**YTH domain-containing family protein (YTHDC1) in Gallus gallus**

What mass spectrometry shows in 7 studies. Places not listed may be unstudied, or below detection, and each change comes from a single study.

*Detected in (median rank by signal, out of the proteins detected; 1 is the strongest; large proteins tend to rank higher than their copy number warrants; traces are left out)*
- bursa of Fabricius (Gallus gallus with Reticuloendotheliosis virus)	no. 1700 of 5600 (1 study)
- midbrain	no. 1900 of 5800 (1 study)
- chondrogenic micromass culture	no. 2300 of 5900 (1 study)
- DT40 cells	no. 2900 of 4100 (1 study)
- liver	no. 3700 of 5300 (1 study)
- brain	no. 4200 of 6300 (1 study)

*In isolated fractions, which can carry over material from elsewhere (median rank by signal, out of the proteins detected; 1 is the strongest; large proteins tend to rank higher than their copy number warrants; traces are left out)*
- DT40 cells, chromatin	no. 760 of 4200 (1 study)

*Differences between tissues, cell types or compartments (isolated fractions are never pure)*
- migrasomes (collagen) vs cell body [Gallus gallus embryo cells]: 2x lower (n=3)
- migrasomes (trypsin) vs cell body [Gallus gallus embryo cells]: 1.9x lower (n=2)